## Proteome of a third oxaborole-resistant Klebsiella pneumoniae mutant compared with its parent strain

This comparison sets a spontaneous oxaborole-resistant mutant of Klebsiella pneumoniae DSM30104 against its wild-type parent, both grown in LB broth to early stationary phase. Oxaboroles with antibacterial activity typically inhibit leucyl-tRNA synthetase, the enzyme that charges tRNA with leucine.

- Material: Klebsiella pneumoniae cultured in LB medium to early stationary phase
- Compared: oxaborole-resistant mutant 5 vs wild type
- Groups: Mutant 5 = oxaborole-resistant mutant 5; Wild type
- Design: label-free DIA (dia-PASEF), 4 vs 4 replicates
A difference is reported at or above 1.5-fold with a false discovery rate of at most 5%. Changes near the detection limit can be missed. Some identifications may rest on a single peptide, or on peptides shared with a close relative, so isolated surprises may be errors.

Of 2500 proteins compared, 38 were higher and 40 lower in “Mutant 5” than in “Wild type”.

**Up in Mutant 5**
{"gene_name": "leuS", "description": "Leucine--tRNA ligase", "fold_change": "5-fold"}
{"gene_name": "lptE", "description": "LPS-assembly lipoprotein LptE", "fold_change": "4.5-fold"}
{"gene_name": "KPHS_14340", "description": "Transketolase domain protein", "fold_change": "2.9-fold"}
{"gene_name": "KPHS_18370", "description": "Outer membrane protein 1A/OmpK35 porin", "fold_change": "2.8-fold"}
{"gene_name": "KPHS_39970", "description": "Iron-regulated membrane protein", "fold_change": "2.8-fold"}
{"gene_name": "KPHS_04110", "description": "tRNA threonylcarbamoyladenosine biosynthesis protein TsaE", "fold_change": "2.6-fold"}
{"gene_name": "KPHS_08310", "description": "1,6-anhydro-N-acetylmuramyl-L-alanine amidase AmpD", "fold_change": "2.6-fold"}
{"gene_name": "KPHS_50220", "description": "Glutathione S-transferase", "fold_change": "2.4-fold"}
{"gene_name": "KPHS_35620", "description": "EpsG family protein", "fold_change": "2.4-fold"}
{"gene_name": "KPHS_15650", "description": "Succinate dehydrogenase hydrophobic membrane anchor subunit", "fold_change": "2.4-fold"}
{"gene_name": "metAS", "description": "Homoserine O-succinyltransferase", "fold_change": "2.2-fold"}
{"gene_name": "KPHS_03470", "description": "DNA-binding transcriptional regulator MelR", "fold_change": "2.2-fold"}
{"gene_name": "KPHS_50930", "description": "Mannosyl-glycoprotein endo-beta-N-acetylglucosamidase", "fold_change": "2.2-fold"}
{"gene_name": "KPHS_p201510", "description": "Mediator of plasmid stability", "fold_change": "2.2-fold"}
{"gene_name": "KPHS_17580", "description": "Oxygen-insensitive NADPH nitroreductase", "fold_change": "2-fold"}
{"gene_name": "KPHS_19530", "description": "YceB protein", "fold_change": "1.8-fold"}
{"gene_name": "KPHS_08350", "description": "Aromatic amino acid transport protein AroP", "fold_change": "1.8-fold"}
{"gene_name": "KPHS_17680", "description": "Positive response regulator", "fold_change": "1.8-fold"}
{"gene_name": "KPHS_52390", "description": "DUF1198 domain-containing protein", "fold_change": "1.7-fold"}
{"gene_name": "KPHS_18940", "description": "HTH cro/C1-type domain-containing protein", "fold_change": "1.7-fold"}
{"gene_name": "argC", "description": "N-acetyl-gamma-glutamyl-phosphate reductase", "fold_change": "1.7-fold"}
{"gene_name": "mukE", "description": "Chromosome partition protein MukE", "fold_change": "1.7-fold"}
{"gene_name": "kefF", "description": "Glutathione-regulated potassium-efflux system ancillary protein KefF", "fold_change": "1.7-fold"}
{"gene_name": "KPHS_43760", "description": "LysR family transcriptional regulator protein", "fold_change": "1.7-fold"}
{"gene_name": "KPHS_20030", "description": "Crotonobetaine/carnitine-CoA ligase", "fold_change": "1.6-fold"}
{"gene_name": "KPHS_07470", "description": "Citrate lyase alpha chain", "fold_change": "1.6-fold"}
{"gene_name": "KPHS_42760", "description": "Propanediol utilization", "fold_change": "1.6-fold"}
{"gene_name": "KPHS_29660", "description": "Superoxide dismutase", "fold_change": "1.6-fold"}
{"gene_name": "KPHS_41420", "description": "Formate hydrogen-lyase transcriptional activator", "fold_change": "1.6-fold"}
{"gene_name": "KPHS_18350", "description": "Enzyme", "fold_change": "1.6-fold"}
{"gene_name": "KPHS_08560", "description": "Chaperone lipoprotein YacC", "fold_change": "1.6-fold"}
{"gene_name": "KPHS_51590", "description": "Voltage-gated ClC-type chloride channel ClcB", "fold_change": "1.6-fold"}
{"gene_name": "queE", "description": "7-carboxy-7-deazaguanine synthase", "fold_change": "1.5-fold"}
{"gene_name": "KPHS_29450", "description": "Electron transport complex protein RnfC", "fold_change": "1.5-fold"}
{"gene_name": "hmp", "description": "Flavohemoprotein", "fold_change": "1.5-fold"}
{"gene_name": "KPHS_33750", "description": "Copper resistance protein C", "fold_change": "1.5-fold"}
{"gene_name": "KPHS_24340", "description": "NAD(P) transhydrogenase subunit beta", "fold_change": "1.5-fold"}
{"gene_name": "KPHS_11760", "description": "Maltoporin", "fold_change": "1.5-fold"}

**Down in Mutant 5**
{"gene": "KPHS_21120", "description": "ABC transporter substrate-binding protein", "fold_change": "5.7-fold"}
{"gene": "panZ", "description": "PanD regulatory factor", "fold_change": "3.8-fold"}
{"gene": "sfsA", "description": "Sugar fermentation stimulation protein homolog", "fold_change": "3.7-fold"}
{"gene": "KPHS_02350", "description": "shikimate dehydrogenase (NADP(+))", "fold_change": "3.5-fold"}
{"gene": "murQ", "description": "N-acetylmuramic acid 6-phosphate etherase", "fold_change": "3.1-fold"}
{"gene": "dcyD", "description": "D-cysteine desulfhydrase", "fold_change": "2.6-fold"}
{"gene": "dsbD", "description": "Thiol:disulfide interchange protein DsbD", "fold_change": "2.2-fold"}
{"gene": "KPHS_20600", "description": "YbaK/aminoacyl-tRNA synthetase-associated domain-containing protein", "fold_change": "2-fold"}
{"gene": "atpB", "description": "ATP synthase subunit a", "fold_change": "2-fold"}
{"gene": "purM", "description": "Phosphoribosylformylglycinamidine cyclo-ligase", "fold_change": "1.9-fold"}
{"gene": "KPHS_41130", "description": "DNA-binding transcriptional repressor SrlR", "fold_change": "1.9-fold"}
{"gene": "KPHS_34310", "description": "CDP-diacylglycerol--glycerol-3-phosphate 3-phosphatidyltransferase", "fold_change": "1.9-fold"}
{"gene": "KPHS_16710", "description": "Glutamine ABC transporter permease protein", "fold_change": "1.9-fold"}
{"gene": "KPHS_33730", "description": "DUF2511 domain-containing protein", "fold_change": "1.8-fold"}
{"gene": "KPHS_36860", "description": "Beta-lactamase", "fold_change": "1.8-fold"}
{"gene": "KPHS_52050", "description": "Acetyltransferase", "fold_change": "1.8-fold"}
{"gene": "KPHS_24960", "description": "UPF0482 protein KPHS_24960", "fold_change": "1.8-fold"}
{"gene": "KPHS_40530", "description": "CBS domain-containing protein", "fold_change": "1.7-fold"}
{"gene": "KPHS_14930", "description": "DcuC family dicarboxylate transport protein", "fold_change": "1.7-fold"}
{"gene": "KPHS_04720", "description": "Thioredoxin-like protein", "fold_change": "1.7-fold"}
{"gene": "KPHS_38550", "description": "Ethanolamine ammonia-lyase reactivase", "fold_change": "1.7-fold"}
{"gene": "KPHS_21510", "description": "Short-chain dehydrogenase/reductase SDR", "fold_change": "1.6-fold"}
{"gene": "KPHS_23660", "description": "Oxidoreductase", "fold_change": "1.6-fold"}
{"gene": "KPHS_37800", "description": "Flagella biosynthesis regulator", "fold_change": "1.6-fold"}
{"gene": "mtfA", "description": "Mlc titration factor A", "fold_change": "1.6-fold"}
{"gene": "KPHS_13230", "description": "LacI-family bacterial regulatory protein", "fold_change": "1.6-fold"}
{"gene": "KPHS_09900", "description": "3-oxoacyl-(Acyl-carrier protein) reductase", "fold_change": "1.6-fold"}
{"gene": "KPHS_20940", "description": "nicotinamidase", "fold_change": "1.6-fold"}
{"gene": "KPHS_18260", "description": "Chromosome partition protein MukF", "fold_change": "1.5-fold"}
{"gene": "KPHS_46100", "description": "DNA-binding transcriptional activator EvgA", "fold_change": "1.5-fold"}
{"gene": "KPHS_47890", "description": "Cell shape-determining protein MreC", "fold_change": "1.5-fold"}

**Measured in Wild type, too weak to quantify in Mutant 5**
{"gene": "KPHS_45720", "description": "Esterase YqiA", "replicates_detected": "4/4"}
{"gene": "ureB", "description": "Urease subunit beta", "replicates_detected": "4/4"}
{"gene": "KPHS_46740", "description": "Transport protein", "replicates_detected": "4/4"}
{"gene": "tatE", "description": "Probable Sec-independent protein translocase protein TatE", "replicates_detected": "4/4"}
{"gene": "rpmE2", "description": "Large ribosomal subunit protein bL31B", "replicates_detected": "4/4"}
{"gene": "clsA", "description": "Cardiolipin synthase A", "replicates_detected": "4/4"}
{"gene": "KPHS_22040", "description": "HTH cro/C1-type domain-containing protein", "replicates_detected": "4/4"}
{"gene": "KPHS_03050", "description": "NCS2 family permease", "replicates_detected": "4/4"}
{"gene": "mraY", "description": "Phospho-N-acetylmuramoyl-pentapeptide-transferase", "replicates_detected": "4/4"}

Leucyl-tRNA synthetase is the most increased protein at about 5-fold, suggesting overproduction of the drug target. LptE and the OmpK35 porin also rise, while several proteins, including a urease subunit and the cardiolipin synthase ClsA, are not detected in the mutant.